Title: HACD3 Very-long-chain (3R)-3-hydroxyacyl-CoA dehydratase in Macaca mulatta

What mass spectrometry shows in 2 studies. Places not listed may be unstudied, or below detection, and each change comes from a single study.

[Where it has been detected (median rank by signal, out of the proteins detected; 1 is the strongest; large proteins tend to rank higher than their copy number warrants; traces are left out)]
- pituitary gland — rank 530 of 7200 (1 study)
- adrenal gland — rank 660 of 7100 (1 study)
- hypothalamus — rank 720 of 6100 (1 study)
- hippocampus — rank 780 of 5800 (1 study)
- supramarginal gyrus — rank 910 of 6200 (1 study)
- superior temporal gyrus — rank 1100 of 6000 (1 study)
- frontal pole — rank 1200 of 6000 (1 study)
- fallopian tube — rank 1300 of 6400 (1 study)
- liver — rank 1200 of 4900 (1 study)
- dorsolateral prefrontal cortex — rank 620 of 1100 (1 study)
- lung — rank 1500 of 6200 (1 study)
- pancreas — rank 1500 of 5300 (1 study)
- cecum — rank 1700 of 6500 (1 study)
- kidney — rank 1600 of 5900 (1 study)
- thymus — rank 1900 of 6800 (1 study)
- femoral artery — rank 1600 of 3500 (1 study)
- ileocecum — rank 2000 of 5300 (1 study)
- duodenum — rank 2200 of 5900 (1 study)
- ovary — rank 1900 of 4400 (1 study)
- thyroid gland — rank 2200 of 5000 (1 study)
- skin of back — rank 2500 of 5300 (1 study)
- carotid artery — rank 2500 of 4500 (1 study)